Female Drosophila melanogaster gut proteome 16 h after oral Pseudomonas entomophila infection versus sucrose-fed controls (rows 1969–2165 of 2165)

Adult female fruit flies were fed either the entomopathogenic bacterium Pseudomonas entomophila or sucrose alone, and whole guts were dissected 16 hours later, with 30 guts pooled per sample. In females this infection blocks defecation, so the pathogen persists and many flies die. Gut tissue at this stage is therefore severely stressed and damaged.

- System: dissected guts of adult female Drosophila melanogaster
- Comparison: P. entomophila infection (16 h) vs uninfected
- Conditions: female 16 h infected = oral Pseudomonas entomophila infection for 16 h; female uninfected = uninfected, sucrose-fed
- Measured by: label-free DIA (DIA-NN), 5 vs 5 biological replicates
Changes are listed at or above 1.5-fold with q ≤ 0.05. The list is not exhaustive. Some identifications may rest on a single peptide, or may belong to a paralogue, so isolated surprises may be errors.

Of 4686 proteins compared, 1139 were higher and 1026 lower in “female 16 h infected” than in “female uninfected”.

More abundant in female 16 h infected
- anon-WO0118547.398 (LD45254p) — 1.6x, q=0.003
- ClpP (ATP-dependent Clp protease proteolytic subunit) — 1.6x, q=0.004
- Past1 (AT21416p) — 1.6x, q=5e-05
- Ufsp2 (Probable Ufm1-specific protease 2) — 1.6x, q=0.0003
- UQCR-Q (Cytochrome b-c1 complex subunit 8) — 1.6x, q=0.0009
- RPA2 (CG9273 protein) — 1.6x, q=0.0006
- Ank (Ankyrin, isoform B) — 1.6x, q=6e-05
- Ptcd3 (Small ribosomal subunit protein mS39) — 1.6x, q=7e-05
- Ipk2 (Kinase) — 1.6x, q=0.01
- Dmel\CG5854 (LD23561p) — 1.6x, q=0.004
- Dmel\CG8665 (10-formyltetrahydrofolate dehydrogenase) — 1.6x, q=0.0004
- CAH2 (Carbonic anhydrase 2, isoform A) — 1.6x, q=0.002
- Dmel\CG4598 (Enoyl-CoA delta isomerase 1, mitochondrial) — 1.6x, q=0.001
- CG10038 (FAM172 family protein homolog CG10038) — 1.6x, q=0.0001
- Eps-15 (Epidermal growth factor receptor pathway substrate clone 15, isoform A) — 1.6x, q=0.005
- TBCB (Tubulin-binding cofactor B) — 1.6x, q=0.003
- Rack1 (Small ribosomal subunit protein RACK1) — 1.6x, q=0.0004
- Capr (Caprin homolog) — 1.6x, q=0.0008
- Ae2 (Anion exchange protein) — 1.6x, q=0.001
- Cortactin (Cortactin, isoform A) — 1.6x, q=0.009
- Dmel\CG8298 (Glycerol kinase) — 1.6x, q=0.0008
- GH07925p (Short/branched chain specific acyl-CoA dehydrogenase, mitochondrial) — 1.6x, q=0.0002
- DIP2 (Disco-interacting protein 2) — 1.6x, q=0.005
- Dmel\CG14130 (IP06473p) — 1.6x, q=0.002
- Dmel\CG9752 (Queuosine salvage protein) — 1.6x, q=0.002
- RpL22 (Large ribosomal subunit protein eL22) — 1.6x, q=0.008
- beta-Spec (Spectrin beta chain) — 1.6x, q=0.0006
- Dmel\CG10973 (LD28549p) — 1.6x, q=0.002
- slgA (Proline dehydrogenase 1, mitochondrial) — 1.6x, q=0.02
- ras (Inosine-5'-monophosphate dehydrogenase) — 1.6x, q=0.003
- Dmel\CG10413 (Solute carrier family 12 member 9) — 1.6x, q=0.002
- CG6448 (Uncharacterized protein, isoform K) — 1.6x, q=0.004
- Sarm (NAD(+) hydrolase sarm1) — 1.6x, q=0.003
- Dmel\CG14630 (Gamma-butyrobetaine dioxygenase) — 1.6x, q=0.001
- Rac2 (Ras-related protein Rac2) — 1.6x, q=0.0006
- Dis3 (Dis3, isoform A) — 1.6x, q=0.0004
- CYC4 (RING-type E3 ubiquitin transferase) — 1.6x, q=0.03
- Dmel\CG10194 (GH04973p) — 1.6x, q=0.001
- l(2)tid (DnaJ homolog l(2)tid, mitochondrial) — 1.6x, q=0.0002
- l(2)37Bb (FAD-dependent oxidoreductase domain-containing protein 1 homolog) — 1.6x, q=0.001
- Dmel\CG8531 (LD27406p) — 1.6x, q=0.002
- Dmel\CG10560 (GH11066p) — 1.6x, q=0.03
- Tdrd3 (Tudor domain-containing protein 3) — 1.6x, q=0.008
- eIF4A (Eukaryotic initiation factor 4A) — 1.5x, q=0.0008
- AspRS-m (Aspartyl-tRNA synthetase, mitochondrial, isoform D) — 1.5x, q=0.0004
- Mcm5 (DNA replication licensing factor Mcm5) — 1.5x, q=0.02
- GlnRS (Probable glutamine--tRNA ligase) — 1.5x, q=4e-05
- Dmel\CG9839 (LD40589p) — 1.5x, q=0.003
- Ote (Otefin) — 1.5x, q=0.007
- Oga (O-GlcNAcase) — 1.5x, q=0.002
- Gdap1 (Gdap1, isoform A) — 1.5x, q=0.03
- RAF2 (LD37257p) — 1.5x, q=0.02
- Cog1 (Conserved oligomeric Golgi complex subunit 1) — 1.5x, q=0.02
- CG33091 (Uncharacterized protein, isoform A) — 1.5x, q=0.01
- Adss (Adenylosuccinate synthetase) — 1.5x, q=0.0003
- Rheb (GTP-binding protein Rheb homolog) — 1.5x, q=0.001
- Ltn1 (E3 ubiquitin-protein ligase listerin) — 1.5x, q=0.0003
- Dmel\CG8892 (UBX domain-containing protein 7) — 1.5x, q=0.02
- rin (AT27578p) — 1.5x, q=0.0002
- Aladin (Aladin) — 1.5x, q=0.009
- Dmel\CG2681 (E3 ubiquitin-protein ligase) — 1.5x, q=0.002
- Acox57D-p (Acyl-coenzyme A oxidase) — 1.5x, q=0.003
- Qsox1 (Sulfhydryl oxidase) — 1.5x, q=0.004
- dnc (3',5'-cyclic-AMP phosphodiesterase, isoform I) — 1.5x, q=0.006
- Tango14 (Ditrans,polycis-polyprenyl diphosphate synthase ((2E,6E)-farnesyldiphosphate specific)) — 1.5x, q=0.03
- Dmel\CG18259 (FI13061p) — 1.5x, q=0.005
- CHMP2B (Charged multivesicular body protein 2b) — 1.5x, q=0.02
- Art3 (Arginine methyltransferase 3, isoform A) — 1.5x, q=0.002
- ClpX (Caseinolytic protease chaperone subunit, isoform C) — 1.5x, q=0.0001
- Dmel\CG7322 (RH57257p) — 1.5x, q=0.004
- Fnta (Farnesyl transferase alpha, isoform A) — 1.5x, q=0.005
- Ndf (Cytokine-like nuclear factor N-PAC) — 1.5x, q=0.0004
- P32 (CG6459 protein) — 1.5x, q=0.001
- AGO2 (Protein argonaute-2) — 1.5x, q=0.0006
- san (Probable N-acetyltransferase san) — 1.5x, q=0.02
- Plap (Phospholipase A2 activator protein, isoform A) — 1.5x, q=0.0001
- Taldo (Probable transaldolase) — 1.5x, q=0.001
- Mat89Ba (Nucleolar protein 6) — 1.5x, q=0.001
- Eb1 (Eb1, isoform F) — 1.5x, q=0.007
- Dmel\CG9281 (ATP-binding cassette sub-family F member 2) — 1.5x, q=3e-05
- mRpS30 (GH05406p) — 1.5x, q=0.0008
- 38C.55 (Lysosomal Pro-X carboxypeptidase) — 1.5x, q=0.008
- Dmel\CG7791 (Peptidase_M3 domain-containing protein) — 1.5x, q=0.03
- CCT1 (T-complex protein 1 subunit alpha) — 1.5x, q=6e-05
- Acer (Angiotensin-converting enzyme-related protein) — 1.5x, q=0.002
- Prosalpha1 (Proteasome subunit alpha type-6) — 1.5x, q=0.01
- TyrRS-m (Tyrosine--tRNA ligase, mitochondrial) — 1.5x, q=0.001
- ATPsynO (ATP synthase subunit O, mitochondrial) — 1.5x, q=0.001
- Mtch (LD43650p) — 1.5x, q=0.001
- Polr1G (GM15303p) — 1.5x, q=0.002
- eIF4B (Eukaryotic initiation factor 4B) — 1.5x, q=0.002
- ThrRS (Threonine--tRNA ligase) — 1.5x, q=0.0002
- MTPAP (Poly(A) RNA polymerase, mitochondrial) — 1.5x, q=0.02
- Fkbp59 (FK506-binding protein 59) — 1.5x, q=0.0002
- Nepl15 (FI07649p) — 1.5x, q=0.001
- mfas (FI19380p1) — 1.5x, q=0.01
- mEFTs (Elongation factor Ts, mitochondrial) — 1.5x, q=0.002
- Lam (Lamin Dm0) — 1.5x, q=0.002
- Arp10 (Actin-related protein 10, isoform A) — 1.5x, q=0.003
- Ist1 (IST1 homolog) — 1.5x, q=0.0008
- aux (Auxilin, isoform A) — 1.5x, q=0.05
- Naprt (Nicotinate phosphoribosyltransferase) — 1.5x, q=0.0005

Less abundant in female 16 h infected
- Gyg (Glycogenin, isoform E) — 1.6x, q=0.008
- Dmel\CG10809 (Ankyrin repeat domain-containing protein 54) — 1.6x, q=0.05
- Oatp58Db (Solute carrier organic anion transporter family member) — 1.6x, q=0.04
- mTerf5 (Transcription termination factor 5, mitochondrial) — 1.6x, q=0.02
- eIF2beta (Eukaryotic translation initiation factor 2 subunit 2) — 1.6x, q=0.0001
- Arf4/Arf1 (ADP ribosylation factor 4) — 1.6x, q=0.03
- ric8a (Chaperone Ric-8) — 1.6x, q=0.003
- TfIIFalpha (General transcription factor IIF subunit 1) — 1.6x, q=0.001
- Top1 (DNA topoisomerase 1) — 1.6x, q=0.0007
- rho-7 (Presenilins-associated rhomboid-like protein, mitochondrial) — 1.6x, q=0.004
- Dmel\CG3420 (RE40412p) — 1.6x, q=0.0003
- Dmel\CG4592 (Enoyl-CoA delta isomerase 1, mitochondrial) — 1.6x, q=0.01
- wkd (TBC1 domain family member whacked) — 1.6x, q=0.03
- RpL27A (Large ribosomal subunit protein uL15) — 1.6x, q=0.002
- Ndae1 (Anion exchange protein) — 1.6x, q=0.0005
- Srp14 (Signal recognition particle 14 kDa protein) — 1.6x, q=0.001
- Pez (Pez, isoform A) — 1.6x, q=0.0002
- Vha26 (V-type proton ATPase subunit E) — 1.6x, q=0.0006
- RpL31 (Large ribosomal subunit protein eL31) — 1.6x, q=0.0006
- LanA (Laminin subunit alpha) — 1.6x, q=0.001
- mRpL20 (Large ribosomal subunit protein bL20m) — 1.6x, q=6e-05
- CG17014 (LD01461p) — 1.6x, q=0.03
- Dmel\CG15012 (GEO04055p1) — 1.6x, q=0.001
- Ctr9 (Ctr9, isoform A) — 1.6x, q=0.02
- Itgbn (Integrin beta-nu) — 1.6x, q=0.009
- Orct (Organic cation transporter protein) — 1.6x, q=0.004
- shg (DE-cadherin) — 1.6x, q=0.001
- ND-B12 (NADH dehydrogenase [ubiquinone] 1 beta subcomplex subunit 3) — 1.6x, q=0.0003
- Ugt37A3 (UDP-glycosyltransferase family 37 member A3) — 1.6x, q=0.005
- Mrp4 (Multidrug resistance protein 4) — 1.6x, q=0.007
- Abca3 (ATP binding cassette subfamily A, isoform B) — 1.6x, q=3e-05
- Pgant6/Pgant4 (N-acetylgalactosaminyltransferase 6) — 1.6x, q=0.002
- Lk6 (non-specific serine/threonine protein kinase) — 1.6x, q=0.03
- Cln3 (Battenin) — 1.6x, q=0.01
- Tret1 (Trehalose transporter 1) — 1.6x, q=0.009
- Dmel\CG12974 (RE38102p) — 1.6x, q=0.001
- Abcd1 (ATP-binding cassette sub-family D member 1) — 1.6x, q=0.0005
- CG30491;CG30495 (NADP-retinol dehydrogenase) — 1.6x, q=0.001
- Rab30 (Ras-related protein Rab-30) — 1.5x, q=0.01
- Cisd (CDGSH iron-sulfur domain protein) — 1.5x, q=0.01
- RpS30 (Ribosomal protein S30, isoform A) — 1.5x, q=0.009
- Agpat3 (1-Acylglycerol-3-phosphate O-acyltransferase 3, isoform E) — 1.5x, q=0.001
- Ldsdh1 (Short-chain dehydrogenase/reductase 3) — 1.5x, q=0.0007
- mys (Integrin beta-PS) — 1.5x, q=0.0003
- kek5 (Kekkon 5, isoform A) — 1.5x, q=0.02
- ReepB (Receptor expression-enhancing protein) — 1.5x, q=0.0002
- emei (Emei) — 1.5x, q=0.003
- mRpS17 (GEO07594p1) — 1.5x, q=0.002
- CG4666 (Protein THEM6) — 1.5x, q=0.01
- dco (Discs overgrown protein kinase) — 1.5x, q=0.003
- Rrp7 (LD29822p) — 1.5x, q=0.04
- usp (Protein ultraspiracle) — 1.5x, q=0.01
- Pgant9 (Putative polypeptide N-acetylgalactosaminyltransferase 9) — 1.5x, q=0.0001
- RpL7A (Large ribosomal subunit protein eL8) — 1.5x, q=0.0003
- CG10220 (RH47216p) — 1.5x, q=7e-05
- Dmel\CG11858 (Peptidyl-prolyl cis-trans isomerase) — 1.5x, q=0.0005
- wrd (Well-rounded, isoform B) — 1.5x, q=0.0002
- mRpL55 (Large ribosomal subunit protein mL55) — 1.5x, q=0.004
- CG11935 (palmitoyl-protein hydrolase) — 1.5x, q=0.03
- mRpL40 (Mitochondrial ribosomal protein L40) — 1.5x, q=4e-05
- B52 (Serine-arginine protein 55) — 1.5x, q=0.0005
- Takl2 (Mitogen-activated protein kinase kinase kinase) — 1.5x, q=0.0006
- D1 (Chromosomal protein D1) — 1.5x, q=0.0002
- mew (Integrin alpha-PS1) — 1.5x, q=0.01
- Rab3 (Ras-related protein Rab-3) — 1.5x, q=0.002
- Dhrs4 (Dehydrogenase/reductase 4) — 1.5x, q=9e-05
- Tsp42Ea (Tetraspanin) — 1.5x, q=0.006
- Prp39 (Pre-mRNA-processing factor 39) — 1.5x, q=0.0005
- sqh (Myosin regulatory light chain sqh) — 1.5x, q=0.009
- RpL39 (Large ribosomal subunit protein eL39) — 1.5x, q=0.002
- Sod2 (Superoxide dismutase [Mn], mitochondrial) — 1.5x, q=0.0007
- AP-1gamma (AP-1 complex subunit gamma) — 1.5x, q=0.0002
- KCNQ (KCNQ potassium channel, isoform F) — 1.5x, q=0.004
- CG9231 (UPF0389 protein CG9231) — 1.5x, q=0.0004
- Tdc1 (FI02861p) — 1.5x, q=0.003
- Daao2 (D-amino acid oxidase 2, isoform A) — 1.5x, q=0.002
- Cyp313a4 (Probable cytochrome P450 313a4) — 1.5x, q=0.003
- Dmel\CG5196 (Palmitoyltransferase) — 1.5x, q=0.009
- bai (Transmembrane emp24 domain-containing protein bai) — 1.5x, q=0.0002
- Pyroxd1 (Pyridine nucleotide-disulfide oxidoreductase domain-containing protein 1) — 1.5x, q=0.005
- dome (Cytokine receptor) — 1.5x, q=0.006
- ScpX (Sterol carrier protein 2) — 1.5x, q=0.0003
- Tango11 (Transport and Golgi organization protein 11) — 1.5x, q=0.003
- SPoCk (Secretory pathway calcium atpase, isoform G) — 1.5x, q=0.001
- l(1)G0469 (Lethal (1) G0469, isoform C) — 1.5x, q=0.02
- mRpL34 (Large ribosomal subunit protein bL34m) — 1.5x, q=0.006
- eca (Transmembrane emp24 domain-containing protein eca) — 1.5x, q=0.0004
- Bap111 (Brahma associated protein 111kD) — 1.5x, q=0.003
- kumpel (Kin of rumpel, isoform D) — 1.5x, q=0.03
- Dmel\CG2875 (LD21615p) — 1.5x, q=0.02
- Dad1 (Dolichyl-diphosphooligosaccharide--protein glycosyltransferase subunit DAD1) — 1.5x, q=0.001
- Sec22 (Secretory 22, isoform B) — 1.5x, q=0.0004
- Galphao/Galphai/Galphas (G protein alpha o subunit) — 1.5x, q=0.0005
- Dmel\CG17292 (GH01208p) — 1.5x, q=0.001
- Jheh3 (Epoxide hydrolase) — 1.5x, q=0.001